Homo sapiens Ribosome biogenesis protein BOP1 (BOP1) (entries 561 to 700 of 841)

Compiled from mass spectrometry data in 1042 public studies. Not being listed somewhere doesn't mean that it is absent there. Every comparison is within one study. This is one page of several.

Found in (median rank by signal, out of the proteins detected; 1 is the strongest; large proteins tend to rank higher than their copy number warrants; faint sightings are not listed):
- tonsil [rank 3000 of 5000 (1 study)]
- midbrain organoids [rank 3300 of 6300 (1 study)]
- HEK293A cells [rank 2800 of 4400 (1 study)]
- lung adenocarcinoma cells [rank 3500 of 7100 (2 studies, 1900 to 5100)]
- exocrine pancreas parenchyma [rank 3200 of 5900 (1 study)]
- colorectal tumor [rank 3300 of 6100 (3 studies, 2000 to 3900)]
- synovial fibroblasts [rank 3300 of 6000 (1 study)]
- dental pulp stem cells [rank 2800 of 4400 (1 study)]
- cortical organoids [rank 3200 of 5500 (2 studies, 3100 to 3200)]
- limbal epithelial stem cells [rank 2800 of 4100 (1 study)]
- PNT1A cells [rank 3200 of 5300 (1 study)]
- pancreatic islets [rank 3300 of 5800 (2 studies, 2200 to 4500)]
- dentate gyrus [rank 3000 of 4900 (1 study)]
- stem cell-derived islets [rank 3000 of 4700 (1 study)]
- hepatocytes [rank 3200 of 5200 (2 studies, 3100 to 3300)]
- exocrine pancreas [rank 3400 of 5800 (2 studies, 3100 to 3700)]
- gingival fibroblasts (Homo sapiens with Human alphaherpesvirus 1) [rank 3200 of 5200 (1 study)]
- lung tumor [rank 3700 of 6600 (3 studies, 1700 to 3900)]
- brain organoids (Homo sapiens with Oropouche virus) [rank 3300 of 5200 (1 study)]
- lung microvascular endothelial cells [rank 3100 of 4600 (1 study)]
- pleura [rank 3400 of 5500 (1 study)]
- transplanted colon organoids [rank 3700 of 6700 (1 study)]
- kidney [rank 3700 of 6400 (1 study)]
- LGG275 astrocytoma cells [rank 3400 of 5300 (1 study)]
- iPSC-derived microglia [rank 3800 of 6700 (2 studies, 3300 to 4400)]
- microglia [rank 4000 of 7200 (1 study)]
- differentiated neural progenitor cells [rank 3700 of 5900 (1 study)]
- synovial membrane [rank 4100 of 7000 (1 study)]
- jejunal mucosa [rank 4000 of 6400 (1 study)]
- kidney tubulointerstitium [rank 4100 of 6800 (1 study)]
- jejunal enterocytes [rank 3900 of 6200 (1 study)]
- prostate cancer organoids [rank 4300 of 7100 (1 study)]
- prefrontal cortex [rank 4800 of 8500 (1 study)]
- vertebra [rank 4000 of 5700 (1 study)]
- colon goblet cells [rank 4400 of 6800 (1 study)]
- articular chondrocytes [rank 4600 of 7200 (1 study)]
- iPSC-derived dopaminergic neurons [rank 5900 of 8800 (1 study)]

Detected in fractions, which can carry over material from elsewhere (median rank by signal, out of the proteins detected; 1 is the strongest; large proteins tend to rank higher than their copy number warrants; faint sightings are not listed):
- Huh7 cells, nucleus [rank 140 of 4200 (1 study)]
- NCI-H358 tumoroids, extracellular matrix extract [rank 120 of 2500 (1 study)]
- foreskin fibroblasts, nucleus [rank 240 of 4500 (1 study)]
- HEK293 cells, chromatin [rank 250 of 4500 (1 study)]
- naive pluripotent stem cells, chromatin [rank 320 of 5600 (1 study)]
- H1299 cells, nuclear inclusions [rank 250 of 3300 (1 study)]
- HEK293T cells, polyG inclusions [rank 130 of 520 (1 study)]
- RPE1 cells, chromatin [rank 420 of 4600 (1 study)]
- HEK293 cells, Sarkosyl-soluble fraction [rank 400 of 3300 (1 study)]
- HCT116 cells, nucleus [rank 410 of 3500 (3 studies, 120 to 630)]
- U2OS cells, microtubule-enriched residue [rank 370 of 2800 (1 study)]
- KBM-7 cells, chromatin [rank 400 of 3200 (1 study)]
- U2OS cells, nucleus [rank 420 of 3100 (1 study)]
- IMR-90 cells, insoluble fraction [rank 700 of 7300 (1 study)]
- engineered vascular tissue, ECM-enriched extract (guanidine) [rank 730 of 7800 (1 study)]
- HCT116 cells, nucleoli [rank 260 of 970 (1 study)]
- fibroblasts, nucleus [rank 700 of 6600 (1 study)]
- HEK293 cells, nucleoplasm [rank 520 of 3400 (1 study)]
- fibroblasts, nucleus (Homo sapiens with Murine respirovirus) [rank 730 of 6600 (1 study)]
- HEK293T cells, microsomes [rank 740 of 6400 (1 study)]
- NCI-H358 cells in decellularized lung scaffold, extracellular matrix extract (Homo sapiens with Rattus norvegicus) [rank 550 of 3000 (1 study)]
- HL-60 cells, nucleus [rank 370 of 1300 (1 study)]
- HEK293 cells, polysome fractions 9-10 [rank 570 of 2900 (1 study)]
- U2OS cells, chromatin [rank 660 of 3600 (2 studies, 240 to 1100)]
- HEK293 cells, polysome fractions 11-20 [rank 580 of 2300 (1 study)]
- HCT116 cells, membranes [rank 600 of 2400 (1 study)]
- Huh7 cells, cytoplasm [rank 1000 of 5700 (1 study)]
- MDA-MB-231 cells, nucleus [rank 940 of 4600 (1 study)]
- HEK293F cells, nucleus [rank 990 of 5100 (1 study)]
- SU-DHL-5 cells, chromatin [rank 820 of 3400 (1 study)]
- K562 cells, lysosomal insoluble fraction [rank 940 of 3600 (1 study)]
- iPSC-derived cardiac fibroblast matrix, decellularized extracellular matrix [rank 1200 of 5700 (1 study)]
- rhabdomyosarcoma cells, membranes [rank 1200 of 4500 (1 study)]
- metastatic melanoma tissue, extracellular vesicles [rank 1600 of 6000 (1 study)]

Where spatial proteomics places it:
- nucleus [U2OS cells, NCI-H2009 cells, NCI-H727 cells, Flp-In 293 cells, liver, SGBS adipocytes, SGBS preadipocytes, iNeurons, HCT116 cells, CFBE41o- cells]

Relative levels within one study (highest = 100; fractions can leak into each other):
- HCC1599 cells 100, HCC2157 cells 83, HCC1937 cells 69, BT-549 cells 65, down to MDA-MB-468 cells 53
- JSQ-3 cells 100, SCC61 cells 17, SQ20B cells 16
- KG-1 cells 100, HL-60 cells 77, PLB-985 cells 73, SIG-M5 cells 69, down to Mono-Mac-6 cells 36
- KYSE-270 cells 100, SU.86.86 cells 96, COR-L24 cells 28, TT cells 14
- 2102Ep cells 100, embryonic stem cells 53, foreskin fibroblasts 17
- HCT116 cells 100, U2OS cells 88, HEK293T cells 65, RPE1 cells 40
- BLM cells 100, Jurkat cells 95, NCI-H2030 cells 85, SK-MEL-147 cells 81, down to MCF7 cells 43
- SW1990 cells 100, MIA PaCa-2 cells 63, AsPC-1 cells 58, Panc 10.05 cells 49, down to HPAC cells 35
- fractions of neural stem cells: nucleus 100, whole 20, cytosol 16
- BT-549 cells 100, MCF10A cells 91, MDA-MB-231 cells 47
- fractions of HEK293T cells: microsomes 100, REEP5-positive ER membrane vesicles 46, whole 31

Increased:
- EBV infection (2 days) vs uninfected, in primary B cells isolated from human peripheral blood and cultured: 1.8x (n=3)
- EBV infection (4 days) vs uninfected, in primary B cells isolated from human peripheral blood and cultured: 1.7x (n=3)
- EBV infection (7 days) vs uninfected, in primary B cells isolated from human peripheral blood and cultured: 1.4x (n=3)
- EBV infection (28 days) vs uninfected, in primary B cells isolated from human peripheral blood and cultured: 1.4x (n=3)
- triple-negative breast tumor vs matched adjacent non-tumor tissue, in surgically resected breast tissue from patients with triple-negative breast cancer: 1.6x (n=9)
- development group (neonates and infants) vs children and adults, in brain microvessels isolated from post-mortem human cortex: 3.9x (n=10)
- 48 h after BCR stimulation vs before stimulation, in primary chronic lymphocytic leukemia B cells from peripheral blood of patients, cultured ex vivo: 2x (n=6)
- 96 h after BCR stimulation vs before stimulation, in primary chronic lymphocytic leukemia B cells from peripheral blood of patients, cultured ex vivo: 2x (n=6)
- colon tumour vs non-tumour mucosa, in extracellular vesicles isolated from the interstitium of human colon tissue: 3.9x (n=10)
- colorectal cancer tumor vs adjacent normal tissue, in colon tissue from colorectal cancer patients: 2.3x (n=45)
- colorectal adenocarcinoma vs matched benign colonic mucosa, in colorectal adenocarcinoma tissue of colorectal cancer patients vs colonic mucosa of colorectal cancer patients: 2.6x (n=15)
- invasive carcinoma vs FOXJ1-negative epithelium, in laser-microdissected epithelial cells from human fallopian tube lesions and high-grade serous carcinoma: 2.1x (n=6)
- HCMV infection (72 h) vs mock, in wild-type cells, in human HFF-1 foreskin fibroblasts: 1.6x (n=4)
- narciclasine (24 h) vs DMSO, in human HMC3 microglial cells: 1.7x (n=3)
- MERS-CoV infection (24 h) vs mock, in human Huh7 hepatoma cells: 1.6x (n=3)
- poliovirus (4 h) vs mock, in polysomes isolated from human Huh7 cells: 7.4x (n=3)
- Zika virus infection vs mock, in empty-vector control cells, in human Huh7.5 hepatoma cells transduced with lentivirus: 2.2x (n=4)
- iPSC 201B7 vs parental dermal fibroblasts, in human induced pluripotent stem cells 201B7 vs human dermal fibroblasts HDF1388 in culture: 2.9x (n=3)
- hepatocellular carcinoma tumor vs adjacent non-tumor tissue, in liver tissue from patients with hepatocellular carcinoma: 2.2x (n=124)
- lung tumor vs normal tumor-adjacent tissue, in lung tissue of non-small cell lung cancer patients: 1.8x (n=25)
- stimulation (anti-CD3/CD28, IL-12, IL-18, 18 h) vs IL-2 only, in IL-2 expanded human MAIT cells isolated from blood and cultured: 1.8x (n=4)
- 12 h after enzymatic dissociation vs undissociated monolayer, in human induced pluripotent stem cell-derived retinal pigment epithelium monolayers: 1.3x (n=3)
- 48 h after enzymatic dissociation vs undissociated monolayer, in human induced pluripotent stem cell-derived retinal pigment epithelium monolayers: 1.3x (n=3)
- chronic vs acute stimulation at day 6, in in vitro stimulated primary human T cells: 1.9x (n=3)
- chronic vs acute stimulation at day 8, in in vitro stimulated primary human T cells: 3x (n=3)
- CPSF6 knockdown vs non-silencing control, both at 39 °C, in human U-2 OS osteosarcoma cells: 1.5x (n=4)
- H2O2 (60 min) vs untreated, in chromatin fraction of human U2OS cells: 1.5x (n=4)

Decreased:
- 22Rv1 prostate cancer cells vs benign RWPE-1 cells, both in MEM, in human 22Rv1 prostate cancer cells vs human RWPE-1 benign prostate epithelial cells: 2x (n=3)
- osteogenic induction for 14 days vs growth medium (day 0), mock control cells, in human ASC/TERT1 adipose-derived mesenchymal stem cells carrying an empty vector: 1.6x (n=3)
- osteogenic induction for 14 days vs growth medium (day 0), control shRNA cells, in human ASC/TERT1 adipose-derived mesenchymal stem cells carrying a control shRNA vector: 1.6x (n=3)
- 24 h after induction vs uninduced, both DMSO vehicle, in chromatin fraction of human BLaER1 cells: 2x (n=3)
- TWS119 (7 µmol/L) vs DMSO, in chronically stimulated human primary CD8+ T cells expanded in culture: 1.9x (n=3)
- day 43 vs day 0 of differentiation, in human cerebral organoids derived from stem cells: 1.8x (n=4)
- day 70 vs day 0 of differentiation, in human cerebral organoids derived from stem cells: 2x (n=4)
- day 120 vs day 0 of differentiation, in human cerebral organoids derived from stem cells: 2.3x (n=4)
- cortical organoids (IDMA medium) vs undifferentiated iPSCs, in 10-week cortical organoids differentiated from human induced pluripotent stem cells vs human induced pluripotent stem cells (UCLiOO017-A-1 line): 11x (n=3)
- cortical organoids (BrainPhys medium) vs undifferentiated iPSCs, in 10-week cortical organoids differentiated from human induced pluripotent stem cells vs human induced pluripotent stem cells (UCLiOO017-A-1 line): 20x (n=3)
- STM METTL3 inhibitor vs DMSO, in cultured human cells: 1.3x (n=4)
- 14 days of differentiation (PBS) vs undifferentiated, in human neural stem cells differentiated in culture for 14 days vs human neural stem cells in culture: 1.8x (n=3)
- embryoid bodies vs iPSCs, in embryoid bodies differentiated from human hi12 iPSCs vs human hi12 induced pluripotent stem cells: 1.4x (n=3)
- embryoid body differentiation vs undifferentiated stem cells, in embryoid bodies differentiated from human H9 embryonic stem cells vs human H9 embryonic stem cells: 1.5x (n=3)
- embryoid body differentiation vs undifferentiated stem cells, in embryoid bodies differentiated from human HS980 embryonic stem cells vs human HS980 embryonic stem cells: 1.5x (n=3)
- polychromatophilic stage vs late basophilic stage, in FACS-sorted erythroid cells from in vitro differentiation of human CD34+ hematopoietic stem and progenitor cells: 1.5x (n=4)
- orthochromatic stage vs polychromatophilic stage, in FACS-sorted erythroid cells from in vitro differentiation of human CD34+ hematopoietic stem and progenitor cells: 1.6x (n=4)
- gefitinib-resistant HCC827/GR vs parental HCC827, in human HCC827 lung adenocarcinoma cells: 1.6x (n=3)
- dTAG ligand treatment vs untreated, in human HCT116 cells with dTAG-tagged Symplekin: 1.9x (n=4)
- ATP5F1B knockout vs wild type, in human HEK293 cells: 1.5x (n=3)
- chronic heat stress 39 °C for 4 days vs 37 °C, Hsp90α knockout, in human HEK293T cells: 1.9x (n=3)
- chronic heat stress 39 °C for 4 days vs 37 °C, Hsp90β knockout, in human HEK293T cells: 1.8x (n=3)
- TSPAN2 overexpression vs CD63 overexpression, in extracellular vesicles from human HEK-293T cells: 1.5x (n=3)
- 14 days on 3D PDMS scaffolds vs day 0, in CD34-positive hematopoietic stem cells from mobilized peripheral blood of healthy donors, expanded in vitro: 1.8x (n=4)
- sodium butyrate (0.5 mM, 5 days) vs undifferentiated, in human HL-60 clone 15 cells: 1.7x (n=4)
- sodium butyrate plus IL-5 (5 days) vs undifferentiated, in human HL-60 clone 15 cells: 1.6x (n=4)
- ionizing radiation-induced senescence vs proliferating cells, in human hTERT RPE-1 retinal pigment epithelial cells: 1.9x (n=4)
- day 7 vs day 0 of differentiation, in human imBMEP-A immortalized bone marrow erythroid progenitor cells: 4.7x (n=8)
- replicative senescent vs proliferative, in NP-40-soluble fraction of human IMR90 lung fibroblasts: 1.5x (n=4)
- induced hepatocytes vs iPSCs, both control, in induced hepatocytes differentiated from human iPSCs in culture vs human induced pluripotent stem cells: 2.5x (n=5)